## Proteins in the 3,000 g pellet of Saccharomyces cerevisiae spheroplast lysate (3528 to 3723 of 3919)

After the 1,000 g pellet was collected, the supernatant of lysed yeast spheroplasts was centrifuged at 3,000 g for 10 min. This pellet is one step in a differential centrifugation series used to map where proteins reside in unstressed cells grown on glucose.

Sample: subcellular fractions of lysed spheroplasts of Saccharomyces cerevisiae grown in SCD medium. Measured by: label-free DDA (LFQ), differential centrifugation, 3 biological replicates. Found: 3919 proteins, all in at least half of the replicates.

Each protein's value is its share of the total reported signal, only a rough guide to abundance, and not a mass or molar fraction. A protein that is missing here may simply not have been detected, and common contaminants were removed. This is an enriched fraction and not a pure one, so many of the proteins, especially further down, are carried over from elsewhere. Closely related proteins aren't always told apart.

| Rank | Gene | Amount (ppm) | Seen in | Known location |
| --- | --- | --- | --- | --- |
| 3528 | AVL9 | 8.3 | 3/3 | cytoplasm |
| 3529 | PAN2 | 8.3 | 3/3 | cytoplasm |
| 3530 | UFD4 | 8.3 | 3/3 |  |
| 3531 | MMS21 | 8.3 | 3/3 | nucleus and cytoplasm |
| 3532 | SOK1 | 8.3 | 2/3 | nucleus |
| 3533 | YKL023W | 8.3 | 2/3 | cytoplasm |
| 3534 | ATR1 | 8.3 | 2/3 | membrane |
| 3535 | MED1 | 8.3 | 3/3 | nucleus |
| 3536 | KAP114 | 8.3 | 3/3 | cytoplasm and nucleus |
| 3537 | PSK2 | 8.2 | 3/3 | cytoplasm |
| 3538 | BIT61 | 8.2 | 3/3 | cell membrane and vacuole |
| 3539 | VPS27 | 8.2 | 3/3 | endosome membrane |
| 3540 | WAR1 | 8.2 | 3/3 | nucleus |
| 3541 | ESBP6 | 8.2 | 2/3 | endoplasmic reticulum |
| 3542 | DGR2 | 8.2 | 3/3 |  |
| 3543 | STP3 | 8.2 | 3/3 | nucleus |
| 3544 | MCH1 | 8.2 | 2/3 | vacuole |
| 3545 | SLH1 | 8.2 | 3/3 | cytoplasm and cytosol |
| 3546 | VHR1 | 8.2 | 3/3 | cytoplasm and nucleus |
| 3547 | YLR108C | 8.1 | 3/3 | nucleus |
| 3548 | NEM1 | 8.1 | 2/3 | endoplasmic reticulum and nucleus |
| 3549 | TSC11 | 8.1 | 3/3 | cell membrane and vacuole |
| 3550 | OCA1 | 8 | 2/3 | cytoplasm |
| 3551 | MUD1 | 8 | 2/3 | nucleus |
| 3552 | ACK1 | 8 | 3/3 |  |
| 3553 | SPP41 | 8 | 3/3 | nucleus |
| 3554 | HAP5 | 8 | 3/3 | nucleus |
| 3555 | CAF130 | 8 | 2/3 | cytoplasm and nucleus |
| 3556 | PNG1 | 8 | 3/3 | cytoplasm and nucleus |
| 3557 | SOL1 | 8 | 2/3 | cytoplasm and nucleus |
| 3558 | CYK3 | 8 | 3/3 | cytoplasm and bud neck |
| 3559 | CSE2 | 7.9 | 3/3 | nucleus |
| 3560 | TMA17 | 7.9 | 2/3 | cytoplasm and nucleus |
| 3561 | TRK1 | 7.9 | 3/3 | membrane |
| 3562 | SAP185 | 7.9 | 3/3 |  |
| 3563 | SPE1 | 7.9 | 3/3 | cytoplasm |
| 3564 | HIS2 | 7.9 | 3/3 |  |
| 3565 | ECM2 | 7.9 | 3/3 | nucleus |
| 3566 | POP5 | 7.8 | 3/3 | cytoplasm and nucleus |
| 3567 | SCC2 | 7.8 | 3/3 | nucleus and chromosome |
| 3568 | NCS6 | 7.8 | 3/3 | cytoplasm and mitochondrion |
| 3569 | PDE1 | 7.8 | 3/3 |  |
| 3570 | HYM1 | 7.8 | 3/3 |  |
| 3571 | RGA1 | 7.8 | 3/3 |  |
| 3572 | NDD1 | 7.8 | 2/3 | cytoplasm and nucleus |
| 3573 | ATG18 | 7.8 | 3/3 | preautophagosomal structure membrane and vacuole |
| 3574 | YJL068C | 7.8 | 3/3 | cytoplasm |
| 3575 | CTF13 | 7.7 | 3/3 | nucleus and chromosome |
| 3576 | ASK10 | 7.7 | 3/3 | cytoplasm |
| 3577 | CUS1 | 7.7 | 3/3 | nucleus |
| 3578 | GRE2 | 7.7 | 3/3 | cytoplasm and nucleus |
| 3579 | PGD1 | 7.7 | 3/3 | nucleus |
| 3580 | MAF1 | 7.7 | 3/3 | cytoplasm and nucleus |
| 3581 | DNF3 | 7.7 | 3/3 | Golgi and endosome membrane |
| 3582 | RBK1 | 7.7 | 3/3 | cytoplasm and nucleus |
| 3583 | ATC1 | 7.7 | 2/3 | cytoplasm and nucleus |
| 3584 | MRM2 | 7.7 | 2/3 | mitochondrion |
| 3585 | VMS1 | 7.6 | 3/3 | cytoplasm and mitochondrion |
| 3586 | MTC6 | 7.6 | 2/3 | membrane |
| 3587 | NSE5 | 7.6 | 2/3 | nucleus and chromosome |
| 3588 | NNR2 | 7.6 | 3/3 | cytoplasm |
| 3589 | UBP15 | 7.6 | 3/3 | cytoplasm and cytosol |
| 3590 | MON1 | 7.6 | 2/3 | endosome and multivesicular body membrane |
| 3591 | AIR1 | 7.5 | 3/3 | cytoplasm and nucleus |
| 3592 | SGD1 | 7.5 | 3/3 | nucleus and nucleolus |
| 3593 | IRC3 | 7.4 | 3/3 | mitochondrion |
| 3594 | OCA5 | 7.4 | 2/3 | cytoplasm |
| 3595 | LYS14 | 7.4 | 3/3 | nucleus |
| 3596 | KIN1 | 7.4 | 3/3 | cytoplasm and cell membrane |
| 3597 | CIA1 | 7.4 | 3/3 | cytoplasm and nucleus |
| 3598 | HIT1 | 7.4 | 3/3 |  |
| 3599 | ATX2 | 7.4 | 2/3 | Golgi |
| 3600 | SDC1 | 7.4 | 2/3 | nucleus |
| 3601 | RQT4 | 7.4 | 3/3 | cytoplasm and cytosol |
| 3602 | WSC2 | 7.4 | 3/3 | cell membrane |
| 3603 | ADR1 | 7.4 | 3/3 | nucleus |
| 3604 | YPR089W | 7.3 | 3/3 | Golgi |
| 3605 | PEP12 | 7.3 | 3/3 | membrane |
| 3606 | DSC3 | 7.3 | 2/3 | endoplasmic reticulum |
| 3607 | UFO1 | 7.3 | 3/3 |  |
| 3608 | YJR011C | 7.3 | 2/3 |  |
| 3609 | MNT2 | 7.3 | 3/3 | Golgi |
| 3610 | CWC15 | 7.3 | 2/3 | nucleus |
| 3611 | AHC1 | 7.2 | 3/3 | cytoplasm and nucleus |
| 3612 | TOP3 | 7.2 | 2/3 |  |
| 3613 | ORC2 | 7.2 | 3/3 | nucleus |
| 3614 | SNU56 | 7.2 | 3/3 | nucleus |
| 3615 | MKS1 | 7.2 | 2/3 | nucleus |
| 3616 | STE5 | 7.2 | 3/3 | cytoplasm |
| 3617 | GYL1 | 7.2 | 3/3 | cytoplasm and bud |
| 3618 | YBR056W | 7.2 | 3/3 | mitochondrion |
| 3619 | URA8 | 7.1 | 3/3 | cytoplasm |
| 3620 | CPD1 | 7.1 | 3/3 | Golgi |
| 3621 | RCY1 | 7.1 | 3/3 | cytoplasm and bud neck |
| 3622 | ENV7 | 7.1 | 3/3 | vacuole |
| 3623 | HSH49 | 7.1 | 2/3 | nucleus |
| 3624 | HSP26 | 7.1 | 2/3 |  |
| 3625 | APL1 | 7 | 3/3 | cell membrane and membrane |
| 3626 | JIP4 | 7 | 2/3 |  |
| 3627 | YEA4 | 7 | 2/3 | endoplasmic reticulum |
| 3628 | NIS1 | 7 | 2/3 | bud neck and cytoplasm |
| 3629 | RTK1 | 7 | 3/3 |  |
| 3630 | PKH1 | 7 | 3/3 |  |
| 3631 | SRL2 | 7 | 2/3 | cytoplasm and nucleus |
| 3632 | KAR1 | 7 | 3/3 | cytoplasm and cytoskeleton |
| 3633 | NPR2 | 7 | 3/3 | vacuole |
| 3634 | BUB2 | 6.9 | 3/3 | cytoplasm and cytoskeleton |
| 3635 | LUC7 | 6.9 | 3/3 | nucleus |
| 3636 | RGI1 | 6.9 | 2/3 | cell membrane |
| 3637 | YGR111W | 6.9 | 3/3 |  |
| 3638 | RGD2 | 6.9 | 3/3 |  |
| 3639 | PET130 | 6.9 | 3/3 | mitochondrion |
| 3640 | PTC1 | 6.9 | 2/3 | peroxisome |
| 3641 | BMT6 | 6.9 | 2/3 | cytoplasm and nucleus |
| 3642 | JNM1 | 6.9 | 2/3 | cytoplasm and cytoskeleton |
| 3643 | EMP65 | 6.9 | 2/3 | endoplasmic reticulum and mitochondrion |
| 3644 | NGL2 | 6.8 | 3/3 | cytoplasm and nucleus |
| 3645 | HLR1 | 6.8 | 2/3 | cytoplasm |
| 3646 | BNA7 | 6.8 | 3/3 |  |
| 3647 | PIH1 | 6.8 | 3/3 | cytoplasm and nucleus |
| 3648 | KCH1 | 6.8 | 2/3 | vacuole and cell membrane |
| 3649 | AIR2 | 6.8 | 2/3 | nucleus |
| 3650 | MHO1 | 6.8 | 3/3 | cytoplasm and nucleus |
| 3651 | BI4 | 6.8 | 2/3 | mitochondrion |
| 3652 | MED6 | 6.8 | 3/3 | nucleus |
| 3653 | RAD50 | 6.8 | 3/3 | nucleus and chromosome |
| 3654 | RAV2 | 6.7 | 3/3 | cytoplasm and early endosome membrane |
| 3655 | TDH1 | 6.7 | 3/3 | cytoplasm |
| 3656 | BMT2 | 6.7 | 3/3 | nucleus and nucleolus |
| 3657 | SMC6 | 6.7 | 3/3 | nucleus and chromosome |
| 3658 | CDC34 | 6.7 | 3/3 | cytoplasm and nucleus |
| 3659 | SNG1 | 6.7 | 2/3 | membrane |
| 3660 | MBP1 | 6.7 | 2/3 | nucleus |
| 3661 | SGE1 | 6.7 | 2/3 | membrane |
| 3662 | TOF1 | 6.7 | 3/3 | nucleus |
| 3663 | YJR096W | 6.6 | 2/3 |  |
| 3664 | PAC1 | 6.6 | 2/3 | cytoplasm and cytoskeleton |
| 3665 | NAF1 | 6.6 | 3/3 | nucleus |
| 3666 | YBR053C | 6.6 | 3/3 |  |
| 3667 | YKL075C | 6.6 | 3/3 |  |
| 3668 | SAK1 | 6.6 | 3/3 | cytoplasm |
| 3669 | SBE2 | 6.6 | 3/3 | Golgi |
| 3670 | SRN2 | 6.6 | 2/3 | cytoplasm and endosome |
| 3671 | AHC2 | 6.5 | 2/3 | cytoplasm and nucleus |
| 3672 | THG1 | 6.5 | 3/3 |  |
| 3673 | TMN2 | 6.5 | 3/3 | vacuole |
| 3674 | BUD8 | 6.5 | 2/3 | cell membrane and bud tip |
| 3675 | CTK1 | 6.5 | 3/3 | nucleus and nucleolus |
| 3676 | CAR2 | 6.5 | 3/3 | cytoplasm |
| 3677 | SIA1 | 6.4 | 2/3 |  |
| 3678 | RAD16 | 6.4 | 3/3 | nucleus |
| 3679 | SUR1 | 6.4 | 3/3 | membrane |
| 3680 | UBA2 | 6.4 | 3/3 | nucleus |
| 3681 | RAV1 | 6.3 | 2/3 | endomembrane system |
| 3682 | PLP1 | 6.3 | 3/3 | cytoplasm |
| 3683 | RUD3 | 6.3 | 3/3 | Golgi |
| 3684 | RAD1 | 6.3 | 2/3 | nucleus |
| 3685 | CUE3 | 6.3 | 3/3 | cytoplasm |
| 3686 | AZF1 | 6.3 | 2/3 | nucleus and cytoplasm |
| 3687 | TYW3 | 6.3 | 3/3 |  |
| 3688 | RGC1 | 6.3 | 3/3 | cytoplasm |
| 3689 | UNG1 | 6.2 | 3/3 | mitochondrion and nucleus |
| 3690 | PET122 | 6.2 | 3/3 | mitochondrion |
| 3691 | TRS130 | 6.2 | 3/3 | Golgi |
| 3692 | SMF2 | 6.2 | 3/3 | vacuole and vesicle |
| 3693 | ART10 | 6.2 | 3/3 | cytoplasm |
| 3694 | ATG38 | 6.2 | 2/3 | cytoplasm and preautophagosomal structure membrane |
| 3695 | PRP9 | 6.2 | 3/3 | nucleus |
| 3696 | LST7 | 6.2 | 3/3 |  |
| 3697 | ZNG1 | 6.2 | 3/3 |  |
| 3698 | PCL6 | 6.1 | 3/3 | cytoplasm and nucleus |
| 3699 | SPC19 | 6.1 | 3/3 | nucleus and cytoplasm |
| 3700 | YNL040W | 6.1 | 3/3 |  |
| 3701 | SET5 | 6.1 | 3/3 | nucleus and chromosome |
| 3702 | VPS53 | 6.1 | 3/3 | Golgi and endosome membrane |
| 3703 | YML131W | 6.1 | 3/3 | membrane |
| 3704 | AFI1 | 6.1 | 3/3 | cytoplasm and perinuclear region |
| 3705 | UBP5 | 6.1 | 2/3 |  |
| 3706 | HUA2 | 6 | 3/3 | cytoplasm |
| 3707 | TRS85 | 6 | 3/3 | preautophagosomal structure |
| 3708 | YMD8 | 6 | 2/3 | Golgi and cytoplasmic vesicle |
| 3709 | OTU1 | 6 | 3/3 | cytoplasm and nucleus |
| 3710 | ALY2 | 6 | 3/3 | cytoplasm |
| 3711 | SDS24 | 6 | 2/3 | cytoplasm |
| 3712 | DIA1 | 6 | 3/3 | cytoplasm |
| 3713 | MPP6 | 6 | 3/3 | nucleus |
| 3714 | ASK1 | 6 | 2/3 | nucleus and cytoplasm |
| 3715 | GON7 | 6 | 2/3 | nucleus and chromosome |
| 3716 | KCS1 | 6 | 3/3 | cytoplasm |
| 3717 | OAF1 | 5.9 | 3/3 | nucleus |
| 3718 | BRR2 | 5.9 | 3/3 | nucleus |
| 3719 | RIB2 | 5.9 | 2/3 | cytoplasm |
| 3720 | YLL054C | 5.9 | 3/3 | nucleus |
| 3721 | SSU1 | 5.9 | 2/3 | cell membrane |
| 3722 | UAF30 | 5.8 | 2/3 | nucleus and nucleolus |
| 3723 | SKG3 | 5.8 | 3/3 | cytoplasm and bud neck |